Saccharomyces cerevisiae IOC2 – ISWI one complex protein 2

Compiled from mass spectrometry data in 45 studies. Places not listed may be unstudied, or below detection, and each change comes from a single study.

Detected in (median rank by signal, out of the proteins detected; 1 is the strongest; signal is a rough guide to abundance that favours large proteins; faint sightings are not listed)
  cultured cells: no. 2100 of 3800 (34 studies, middle half 1900 to 2400)

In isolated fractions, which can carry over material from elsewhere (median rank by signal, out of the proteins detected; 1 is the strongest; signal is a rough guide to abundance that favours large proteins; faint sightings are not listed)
  cultured cells, chromatin: no. 210 of 4300 (2 studies, 190 to 230)
  cultured cells, nucleus: no. 780 of 3400 (2 studies, 700 to 860)

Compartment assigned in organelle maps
  nucleus: yeast cells

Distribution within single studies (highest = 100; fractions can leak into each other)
  fractions of cultured cells: 24,000 g pellet 100, 6,000 g pellet 83, 3,000 g pellet 77, 12,000 g pellet 75, down to cytosol 3

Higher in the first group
  tunicamycin (4 h) vs untreated, in wild-type Saccharomyces cerevisiae cells grown in SCD medium: 1.5x (n=4)
  42 °C for 60 min vs 25 °C, Hsf1-depleted Msn2/4-deleted cells, in Saccharomyces cerevisiae cells: 2.4x (n=3)
  37 °C for 60 min vs 25 °C, Hsf1-depleted Msn2/4-deleted cells, in Saccharomyces cerevisiae cells: 4.2x (n=3)
  Hsf1 depletion with Msn2/Msn4 deletion vs wild type, at 37 °C for 60 min, in Saccharomyces cerevisiae cells: 4.1x (n=3)
  Hsf1 depletion with Msn2/Msn4 deletion vs control strain, at 37 °C for 30 min, in Saccharomyces cerevisiae anchor-away strain cells: 1.7x (n=3)
  8 mM DTT (2 h) vs untreated, in whole-cell homogenate of Saccharomyces cerevisiae (strain SSY122) cells grown in SCD medium: 1.8x (n=3)
  2 ug/ml tunicamycin (3 h) vs untreated, in whole-cell homogenate of Saccharomyces cerevisiae (strain SSY122) cells grown in SCD medium: 1.8x (n=3)

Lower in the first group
  46 °C for 30 min vs 25 °C, in soluble fraction of Saccharomyces cerevisiae cultures: quantified only in 25 °C (n=3)
  Zeocin vs untreated, in wild-type cells, in chromatin fraction of alpha-factor G1-arrested Saccharomyces cerevisiae cells: 3.6x (n=3)
  ethanol vs glucose as carbon source, wild type, in Saccharomyces cerevisiae cells: 2.5x (n=4)

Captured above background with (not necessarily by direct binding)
  Sgo1-6His-3Flag pull-down vs untagged control, in affinity purifications of Sgo1-6His-3Flag from Saccharomyces cerevisiae cells arrested in benomyl vs affinity purifications from Saccharomyces cerevisiae cells arrested in benomyl: quantified only in wild-type Sgo1 (n=3)
  Sgo1-FLAG pull-down vs untagged control, in anti-FLAG pull-downs of Sgo1-6His-3FLAG from benomyl-arrested Saccharomyces cerevisiae cells vs anti-FLAG pull-downs of untagged Sgo1 from benomyl-arrested Saccharomyces cerevisiae cells: 2.9x (n=5)

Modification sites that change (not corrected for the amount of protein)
  S451 phosphorylation (Q12072): nitrogen starvation vs exponential growth, wild type, in Saccharomyces cerevisiae wild-type cells grown in synthetic dextrose complete medium: 1.9x higher (n=6)
  S451 phosphorylation (Q12072): starvation vs exponential growth, in Saccharomyces cerevisiae BY4741 cells: 4.6x higher (n=2)
  S599 phosphorylation (Q12072): 8 days of starvation vs exponential growth, both untreated, in Saccharomyces cerevisiae cells grown in SD medium: quantified only in day 8 untreated (n=3)